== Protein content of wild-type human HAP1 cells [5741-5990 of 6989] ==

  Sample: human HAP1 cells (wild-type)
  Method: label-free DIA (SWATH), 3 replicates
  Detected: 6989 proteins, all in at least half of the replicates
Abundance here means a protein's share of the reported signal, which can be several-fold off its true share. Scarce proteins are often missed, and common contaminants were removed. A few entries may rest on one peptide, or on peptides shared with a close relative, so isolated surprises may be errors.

gene	share (ppm)	found in
DNAJC6	11	3/3
RLF	11	3/3
MYORG	11	3/3
NLRX1	11	3/3
F8A1	11	3/3
CLEC2B	11	3/3
SARM1	11	3/3
APH1B	11	3/3
VWA8	11	3/3
APH1A	11	3/3
FAM83H	11	3/3
FBXL20	11	3/3
CLGN	11	3/3
HVCN1	11	3/3
ARSB	11	3/3
UGGT2	11	3/3
ZNF195	11	3/3
TMEM177	11	3/3
PROM1	11	3/3
CCDC88C	11	3/3
ANO6	11	3/3
TBC1D10A	11	3/3
IGSF3	11	3/3
PDP1	11	3/3
STK25	11	3/3
RFXAP	11	3/3
ARL6IP4	10	3/3
RREB1	10	3/3
AGTPBP1	10	3/3
CDR2	10	3/3
ALS2	10	3/3
ATG13	10	3/3
RPP14	10	3/3
ELOVL4	10	3/3
DNAJB2	10	3/3
FAM3A	10	3/3
SMARCA2	10	3/3
SENP1	10	3/3
TGFBR1	10	3/3
MAP3K2	10	3/3
POT1	10	3/3
TET1	10	3/3
PPP1R3D	10	3/3
TSC22D4	10	3/3
ANKRD13A	10	3/3
ZEB2	10	3/3
NSRP1	10	3/3
WDR35	10	3/3
ASB1	10	3/3
BLOC1S3	10	3/3
FEZ2	10	3/3
POMK	10	3/3
OSBPL1A	10	3/3
LAMB2	10	3/3
ATAD2B	10	3/3
CADM1	10	3/3
MBTPS2	10	3/3
CHMP6	10	3/3
WASHC2C	10	3/3
GOLGA1	10	3/3
NCOA3	10	3/3
JAM2	10	3/3
SALL1	10	3/3
MAP2	10	3/3
RNF31	10	3/3
OGFOD3	10	3/3
S100A13	10	3/3
MED13	10	3/3
TM7SF2	10	3/3
SMURF2	10	3/3
ARHGAP11A	10	3/3
TOR1B	10	3/3
PTPRJ	10	3/3
TATDN3	10	3/3
CEP76	10	3/3
UNC93B1	10	3/3
NFATC3	10	3/3
CLSTN1	10	3/3
KLF5	10	3/3
MAP7D1	10	3/3
DAPK3	10	3/3
STIL	10	3/3
KPNA5	10	3/3
TDRD3	10	3/3
LDB1	10	3/3
ZFYVE16	10	3/3
SLITRK5	10	2/3
FHIP2A	10	3/3
TIMP1	10	3/3
PEX3	10	3/3
PTPMT1	10	3/3
HID1	10	3/3
MIER1	10	3/3
TAPBP	10	3/3
MIA2	10	3/3
HSPBAP1	10	3/3
CERS1	10	3/3
STOML1	10	2/3
MAGED4	10	3/3
KMT5A	9.9	3/3
CAMKV	9.9	3/3
ALKBH1	9.9	3/3
BRAF	9.9	3/3
PARP4	9.9	3/3
PPCDC	9.9	3/3
RERE	9.9	3/3
DEPDC1B	9.9	3/3
FGD1	9.9	3/3
CFAP36	9.8	3/3
ZNF644	9.8	3/3
EDIL3	9.8	3/3
CEP250	9.8	3/3
SENP6	9.8	3/3
FAR2	9.8	3/3
NDRG1	9.8	3/3
EXD2	9.8	3/3
DMAC2	9.8	3/3
LRP6	9.8	3/3
TFAP4	9.8	3/3
ARHGEF16	9.8	3/3
WDR24	9.8	3/3
DGKE	9.8	3/3
TRAF6	9.8	3/3
ASXL1	9.8	3/3
EEF1AKMT1	9.8	3/3
NCEH1	9.8	3/3
OTUD5	9.8	3/3
FOXJ3	9.8	3/3
SECISBP2L	9.8	3/3
BRD7	9.8	3/3
MORC4	9.8	3/3
ZFP36L2	9.8	3/3
PCCA	9.8	3/3
TFPT	9.7	3/3
RUFY3	9.7	3/3
TNRC6B	9.7	3/3
CBLL1	9.7	3/3
ORC1	9.7	3/3
SLC30A6	9.7	3/3
POM121	9.7	3/3
LRRC14	9.7	3/3
TBC1D22B	9.7	3/3
FBXO42	9.7	3/3
SYNGR3	9.7	3/3
IFT70A	9.7	3/3
PLD2	9.6	3/3
MAN1A1	9.6	3/3
LARP1B	9.6	3/3
GBA2	9.6	3/3
MTM1	9.6	3/3
MRGBP	9.6	3/3
PRNP	9.6	3/3
SEMA4D	9.6	3/3
SNAPC1	9.6	3/3
H1-5	9.6	2/3
SPINT2	9.6	3/3
TCF7L1	9.6	3/3
WEE1	9.6	3/3
HAAO	9.6	3/3
SLC1A3	9.5	3/3
RETREG2	9.5	3/3
TRMT61B	9.5	3/3
SMCR8	9.5	3/3
NCR3LG1	9.5	3/3
CLCN3	9.5	2/3
MEGF9	9.5	3/3
ZEB1	9.5	3/3
TRIM14	9.5	3/3
RPL22L1	9.5	3/3
RGP1	9.5	3/3
METTL15	9.5	3/3
COX11	9.5	3/3
TERF1	9.5	3/3
DFFB	9.4	3/3
KRTCAP2	9.4	3/3
MCRS1	9.4	3/3
NFAT5	9.4	3/3
ING3	9.4	3/3
PROSER1	9.4	3/3
TMEM63B	9.4	2/3
WRN	9.4	3/3
EMSY	9.4	3/3
SLC25A39	9.4	3/3
MAGI1	9.4	3/3
MAPK7	9.4	3/3
NFKBIB	9.4	3/3
MMACHC	9.4	2/3
DENR	9.4	3/3
BRF1	9.4	3/3
ZBTB11	9.4	3/3
H6PD	9.4	3/3
ZHX1	9.4	3/3
FOXP4	9.4	3/3
CCNDBP1	9.4	3/3
MTFR1L	9.4	3/3
THY1	9.3	3/3
BMP2K	9.3	3/3
VLDLR	9.3	3/3
MTHFSD	9.3	3/3
EXT2	9.3	3/3
OCLN	9.3	3/3
GGT7	9.3	3/3
SLC7A6	9.3	3/3
MGAT1	9.3	3/3
CROCC	9.3	3/3
E2F4	9.3	3/3
NME6	9.3	3/3
RPS6KA6	9.3	3/3
FARP2	9.3	3/3
MSL2	9.2	3/3
HDAC8	9.2	3/3
EHBP1L1	9.2	3/3
SEC14L1	9.2	3/3
ENGASE	9.2	3/3
DYNC2LI1	9.2	3/3
UIMC1	9.2	3/3
HDAC7	9.2	3/3
PRKACG	9.2	2/3
ARHGAP45	9.2	3/3
MTFR2	9.2	3/3
INPP5B	9.2	3/3
MBTD1	9.2	3/3
NET1	9.1	3/3
GRK6	9.1	3/3
PTOV1	9.1	3/3
ATG4C	9.1	3/3
MCM10	9.1	3/3
Mgu	9.1	3/3
DDX11L8	9.1	3/3
PLSCR1	9.1	3/3
MET	9.1	3/3
MANBAL	9.1	3/3
CYB5R4	9.1	3/3
MUL1	9.1	3/3
POLR1H	9	3/3
NID1	9	3/3
GON4L	9	3/3
PPP4R4	9	3/3
ATRN	9	3/3
PNKD	9	3/3
PARS2	9	3/3
FBXO9	9	3/3
CAMK4	9	3/3
NSMAF	9	3/3
SCD5	9	3/3
RASA3	9	2/3
RALGPS2	9	3/3
SIRT3	9	3/3
SYNM	9	3/3
ATAT1	9	3/3